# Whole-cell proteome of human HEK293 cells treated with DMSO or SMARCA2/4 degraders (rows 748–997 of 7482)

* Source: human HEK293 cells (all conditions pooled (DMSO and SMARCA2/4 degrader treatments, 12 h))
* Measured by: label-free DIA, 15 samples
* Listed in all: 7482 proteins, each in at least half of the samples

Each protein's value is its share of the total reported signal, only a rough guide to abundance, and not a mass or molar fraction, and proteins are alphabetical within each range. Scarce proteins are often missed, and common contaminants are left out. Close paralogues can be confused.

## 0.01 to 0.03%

| Gene name | Description |
| --- | --- |
| ABCF1 | ATP-binding cassette sub-family F member 1 |
| ACOT13 | Acyl-coenzyme A thioesterase 13 |
| ACOX1 | Peroxisomal acyl-coenzyme A oxidase 1 |
| ACTN1 | Alpha-actinin-1 |
| ADAR | Double-stranded RNA-specific adenosine deaminase |
| ALDH2 | Aldehyde dehydrogenase, mitochondrial |
| ALDH9A1 | 4-trimethylaminobutyraldehyde dehydrogenase |
| ANP32A | Acidic leucine-rich nuclear phosphoprotein 32 family member A |
| ANP32B | Acidic leucine-rich nuclear phosphoprotein 32 family member B |
| ANXA3 | Annexin A3 |
| AP2M1 | AP-2 complex subunit mu |
| APOO | MICOS complex subunit MIC26 |
| APRT | Adenine phosphoribosyltransferase |
| ARCN1 | Coatomer subunit delta |
| ARF1 | ADP-ribosylation factor 1 |
| ARF4 | ADP-ribosylation factor 4 |
| ARL1 | ADP-ribosylation factor-like protein 1 |
| ARPC3 | Actin-related protein 2/3 complex subunit 3 |
| ATAD1 | Outer mitochondrial transmembrane helix translocase |
| ATP2B1 | Plasma membrane calcium-transporting ATPase 1 |
| ATP6V0C | V-type proton ATPase 16 kDa proteolipid subunit c |
| AUP1 | Lipid droplet-regulating VLDL assembly factor AUP1 |
| BAG2 | BAG family molecular chaperone regulator 2 |
| BAZ1A | Bromodomain adjacent to zinc finger domain protein 1A |
| BLMH | Bleomycin hydrolase |
| BTF3 | Transcription factor BTF3 |
| BZW1 | eIF5-mimic protein 2 |
| CAPRIN1 | Caprin-1 |
| CAPZB | F-actin-capping protein subunit beta |
| CCAR1 | Cell division cycle and apoptosis regulator protein 1 |
| CD47 | Leukocyte surface antigen CD47 |
| CD59 | CD59 glycoprotein |
| CDC37 | Hsp90 co-chaperone Cdc37 |
| CHD4 | Chromodomain-helicase-DNA-binding protein 4 |
| CKMT1A | Creatine kinase U-type, mitochondrial |
| CLPP | ATP-dependent Clp protease proteolytic subunit, mitochondrial |
| CLPTM1L | Lipid scramblase CLPTM1L |
| CNN3 | Calponin-3 |
| COLGALT1 | Procollagen galactosyltransferase 1 |
| COPB1 | Coatomer subunit beta |
| CORO1C | Coronin-1C |
| CPD | Carboxypeptidase D |
| CPOX | Oxygen-dependent coproporphyrinogen-III oxidase, mitochondrial |
| CPSF7 | Cleavage and polyadenylation specificity factor subunit 7 |
| CSDE1 | Cold shock domain-containing protein E1 |
| CSTF2 | Cleavage stimulation factor subunit 2 |
| CTNNB1 | Catenin beta-1 |
| CTNND1 | Catenin delta-1 |
| CTSB | Cathepsin B |
| CTSZ | Cathepsin Z |
| CYB5B | Cytochrome b5 type B |
| DBN1 | Drebrin |
| DDB1 | DNA damage-binding protein 1 |
| DDRGK1 | DDRGK domain-containing protein 1 |
| DDT | D-dopachrome decarboxylase |
| DDX18 | ATP-dependent RNA helicase DDX18 |
| DDX23 | Probable ATP-dependent RNA helicase DDX23 |
| DDX42 | ATP-dependent RNA helicase DDX42 |
| DDX47 | Probable ATP-dependent RNA helicase DDX47 |
| DNAJA1 | DnaJ homolog subfamily A member 1 |
| DNAJA2 | DnaJ homolog subfamily A member 2 |
| DPM3 | Dolichol-phosphate mannosyltransferase subunit 3 |
| EBNA1BP2 | Probable rRNA-processing protein EBP2 |
| EIF1AX | Eukaryotic translation initiation factor 1A, X-chromosomal |
| EIF3F | Eukaryotic translation initiation factor 3 subunit F |
| EIF3J | Eukaryotic translation initiation factor 3 subunit J |
| EIF3L | Eukaryotic translation initiation factor 3 subunit L |
| EIF5B | Eukaryotic translation initiation factor 5B |
| ELOB | Elongin-B |
| EMC3 | ER membrane protein complex subunit 3 |
| ENAH | Protein enabled homolog |
| EPPK1 | Epiplakin |
| ERLIN2 | Erlin-2 |
| EXOSC10 | Exosome complex component 10 |
| F11R | Junctional adhesion molecule A |
| FAF2 | FAS-associated factor 2 |
| FDFT1 | Squalene synthase |
| FEN1 | Flap endonuclease 1 |
| FKBP2 | Peptidyl-prolyl cis-trans isomerase FKBP2 |
| FKBP3 | Peptidyl-prolyl cis-trans isomerase FKBP3 |
| FLNB | Filamin-B |
| FLNC | Filamin-C |
| FUNDC2 | FUN14 domain-containing protein 2 |
| G3BP2 | Ras GTPase-activating protein-binding protein 2 |
| GART | Trifunctional purine biosynthetic protein adenosine-3 |
| GBA1 | Lysosomal acid glucosylceramidase |
| GET3 | ATPase GET3 |
| GNAI2 | Guanine nucleotide-binding protein G(i) subunit alpha-2 |
| GNAS | Guanine nucleotide-binding protein G(s) subunit alpha isoforms short |
| GNL3 | Guanine nucleotide-binding protein-like 3 |
| GPD2 | Glycerol-3-phosphate dehydrogenase, mitochondrial |
| GSTP1 | Glutathione S-transferase P |
| HDAC2 | Histone deacetylase 2 |
| HDGFL2 | Hepatoma-derived growth factor-related protein 2 |
| HDLBP | Vigilin |
| HEXA | Beta-hexosaminidase subunit alpha |
| HINT2 | Adenosine 5'-monophosphoramidase HINT2 |
| HMGB1 | High mobility group protein B1 |
| HMGB2 | High mobility group protein B2 |
| HMGN1 | Non-histone chromosomal protein HMG-14 |
| HNRNPUL1 | Heterogeneous nuclear ribonucleoprotein U-like protein 1 |
| HNRNPUL2 | Heterogeneous nuclear ribonucleoprotein U-like protein 2 |
| HSDL1 | Inactive hydroxysteroid dehydrogenase-like protein 1 |
| HSPA13 | Heat shock 70 kDa protein 13 |
| HSPA4 | Heat shock 70 kDa protein 4 |
| IARS1 | Isoleucine--tRNA ligase, cytoplasmic |
| IDH3G | Isocitrate dehydrogenase [NAD] subunit gamma, mitochondrial |
| IGF2BP3 | Insulin-like growth factor 2 mRNA-binding protein 3 |
| IK | Protein Red |
| IMPDH2 | Inosine-5'-monophosphate dehydrogenase 2 |
| IVD | Isovaleryl-CoA dehydrogenase, mitochondrial |
| LARS1 | Leucine--tRNA ligase, cytoplasmic |
| LMF2 | Lipase maturation factor 2 |
| LNPK | Endoplasmic reticulum junction formation protein lunapark |
| LRPAP1 | Alpha-2-macroglobulin receptor-associated protein |
| M6PR | Cation-dependent mannose-6-phosphate receptor |
| MARS1 | Methionine--tRNA ligase, cytoplasmic |
| MAVS | Mitochondrial antiviral-signaling protein |
| MMUT | Methylmalonyl-CoA mutase, mitochondrial |
| MRPL14 | Large ribosomal subunit protein uL14m |
| MRPL17 | Large ribosomal subunit protein bL17m |
| MRPL19 | Large ribosomal subunit protein bL19m |
| MRPL21 | Large ribosomal subunit protein bL21m |
| MRPL43 | Large ribosomal subunit protein mL43 |
| MRPL55 | Large ribosomal subunit protein mL55 |
| MRPS16 | Small ribosomal subunit protein bS16m |
| MRPS17 | Small ribosomal subunit protein uS17m |
| MRPS2 | Small ribosomal subunit protein uS2m |
| MRPS22 | Small ribosomal subunit protein mS22 |
| MRPS27 | Small ribosomal subunit protein mS27 |
| MRPS7 | Small ribosomal subunit protein uS7m |
| MTDH | Protein LYRIC |
| MTHFD1 | C-1-tetrahydrofolate synthase, cytoplasmic |
| MTHFD2 | Bifunctional methylenetetrahydrofolate dehydrogenase/cyclohydrolase, mitochondrial |
| NAP1L1 | Nucleosome assembly protein 1-like 1 |
| NAP1L4 | Nucleosome assembly protein 1-like 4 |
| NAPA | Alpha-soluble NSF attachment protein |
| NARS1 | Asparagine--tRNA ligase, cytoplasmic |
| NAXE | NAD(P)H-hydrate epimerase |
| NDUFA10 | NADH dehydrogenase [ubiquinone] 1 alpha subcomplex subunit 10, mitochondrial |
| NDUFAF2 | NADH dehydrogenase [ubiquinone] 1 alpha subcomplex assembly factor 2 |
| NDUFAF4 | NADH dehydrogenase [ubiquinone] 1 alpha subcomplex assembly factor 4 |
| NDUFB3 | NADH dehydrogenase [ubiquinone] 1 beta subcomplex subunit 3 |
| NDUFS2 | NADH dehydrogenase [ubiquinone] iron-sulfur protein 2, mitochondrial |
| NENF | Neudesin |
| NFU1 | NFU1 iron-sulfur cluster scaffold homolog, mitochondrial |
| NFXL1 | NF-X1-type zinc finger protein NFXL1 |
| NIPSNAP1 | Protein NipSnap homolog 1 |
| NOC3L | Nucleolar complex protein 3 homolog |
| NOP2 | 28S rRNA (cytosine(4447)-C(5))-methyltransferase |
| NPEPPS | Puromycin-sensitive aminopeptidase |
| NSUN2 | RNA cytosine C(5)-methyltransferase NSUN2 |
| NUCB2 | Nucleobindin-2 |
| NUDT19 | Acyl-coenzyme A diphosphatase NUDT19 |
| NUP107 | Nuclear pore complex protein Nup107 |
| NUP35 | Nucleoporin NUP35 |
| OCIAD1 | OCIA domain-containing protein 1 |
| OGDH | 2-oxoglutarate dehydrogenase complex component E1 |
| PABPN1 | Polyadenylate-binding protein 2 |
| PAICS | Bifunctional phosphoribosylaminoimidazole carboxylase/phosphoribosylaminoimidazole succinocarboxamide synthetase |
| PDCD5 | Programmed cell death protein 5 |
| PDCD6 | Programmed cell death protein 6 |
| PEF1 | Peflin |
| PES1 | Pescadillo homolog |
| PFKP | ATP-dependent 6-phosphofructokinase, platelet type |
| PHF5A | PHD finger-like domain-containing protein 5A |
| PITRM1 | Presequence protease, mitochondrial |
| PLOD3 | Multifunctional procollagen lysine hydroxylase and glycosyltransferase LH3 |
| PODXL | Podocalyxin |
| POLDIP2 | Polymerase delta-interacting protein 2 |
| PPA2 | Inorganic pyrophosphatase 2, mitochondrial |
| PPP1CB | Serine/threonine-protein phosphatase PP1-beta catalytic subunit |
| PQBP1 | Polyglutamine-binding protein 1 |
| PREB | Guanine nucleotide-exchange factor SEC12 |
| PSMA5 | Proteasome subunit alpha type-5 |
| PSMA6 | Proteasome subunit alpha type-6 |
| PSMB1 | Proteasome subunit beta type-1 |
| PSMB5 | Proteasome subunit beta type-5 |
| PSMB6 | Proteasome subunit beta type-6 |
| PSMC1 | 26S proteasome regulatory subunit 4 |
| PSMC2 | 26S proteasome regulatory subunit 7 |
| PSMD8 | 26S proteasome non-ATPase regulatory subunit 8 |
| PSME3 | Proteasome activator complex subunit 3 |
| PTRH2 | Peptidyl-tRNA hydrolase 2, mitochondrial |
| PUF60 | Poly(U)-binding-splicing factor PUF60 |
| QARS1 | Glutamine--tRNA ligase |
| RAB18 | Ras-related protein Rab-18 |
| RAB2A | Ras-related protein Rab-2A |
| RAB33B | Ras-related protein Rab-33B |
| RAB5B | Ras-related protein Rab-5B |
| RAD23B | UV excision repair protein RAD23 homolog B |
| RALY | RNA-binding protein Raly |
| RANGAP1 | Ran GTPase-activating protein 1 |
| RBBP4 | Histone-binding protein RBBP4 |
| RBM17 | Splicing factor 45 |
| RCC2 | Protein RCC2 |
| RDH11 | Retinol dehydrogenase 11 |
| RER1 | Protein RER1 |
| ROMO1 | Reactive oxygen species modulator 1 |
| RRP1B | Ribosomal RNA processing protein 1 homolog B |
| RTCB | RNA-splicing ligase RtcB homolog |
| RTRAF | RNA transcription, translation and transport factor protein |
| SACM1L | Phosphatidylinositol-3-phosphatase SAC1 |
| SAMM50 | Sorting and assembly machinery component 50 homolog |
| SAR1A | Small COPII coat GTPase SAR1A |
| SCAMP2 | Secretory carrier-associated membrane protein 2 |
| SCAMP3 | Secretory carrier-associated membrane protein 3 |
| SCARB2 | Lysosome membrane protein 2 |
| SCO2 | Protein SCO2 homolog, mitochondrial |
| SF3A1 | Splicing factor 3A subunit 1 |
| SF3A2 | Splicing factor 3A subunit 2 |
| SF3A3 | Splicing factor 3A subunit 3 |
| SF3B6 | Splicing factor 3B subunit 6 |
| SLC16A1 | Monocarboxylate transporter 1 |
| SLC25A4 | ADP/ATP translocase 1 |
| SLC30A7 | Zinc transporter 7 |
| SLC35B2 | Adenosine 3'-phospho 5'-phosphosulfate transporter 1 |
| SMC1A | Structural maintenance of chromosomes protein 1A |
| SMU1 | WD40 repeat-containing protein SMU1 |
| SNRPC | U1 small nuclear ribonucleoprotein C |
| SRRM1 | Serine/arginine repetitive matrix protein 1 |
| STMN1 | Stathmin |
| STT3B | Dolichyl-diphosphooligosaccharide--protein glycosyltransferase subunit STT3B |
| STX12 | Syntaxin-12 |
| SUMO1 | Small ubiquitin-related modifier 1 |
| SUPT16H | FACT complex subunit SPT16 |
| TCERG1 | Transcription elongation regulator 1 |
| TIMM13 | Mitochondrial import inner membrane translocase subunit Tim13 |
| TIMM23 | Mitochondrial import inner membrane translocase subunit Tim23 |
| TM9SF2 | Transmembrane 9 superfamily member 2 |
| TM9SF3 | Transmembrane 9 superfamily member 3 |
| TMED5 | Transmembrane emp24 domain-containing protein 5 |
| TMEM167A | Protein kish-A |
| TSFM | Elongation factor Ts, mitochondrial |
| UBA2 | SUMO-activating enzyme subunit 2 |
| UBQLN4 | Ubiquilin-4 |
| UBXN4 | UBX domain-containing protein 4 |
| UFD1 | Ubiquitin recognition factor in ER-associated degradation protein 1 |
| UGGT1 | UDP-glucose:glycoprotein glucosyltransferase 1 |
| UQCR10 | Cytochrome b-c1 complex subunit 9 |
| UQCRQ | Cytochrome b-c1 complex subunit 8 |
| USP36 | Ubiquitin carboxyl-terminal hydrolase 36 |
| VPS35 | Vacuolar protein sorting-associated protein 35 |
| VTA1 | Vacuolar protein sorting-associated protein VTA1 homolog |
| WDR1 | WD repeat-containing protein 1 |
| YARS2 | Tyrosine--tRNA ligase, mitochondrial |
| YBX3 | Y-box-binding protein 3 |
| YES1 | Tyrosine-protein kinase Yes |
| ZFR | Zinc finger RNA-binding protein |
| ZNF326 | DBIRD complex subunit ZNF326 |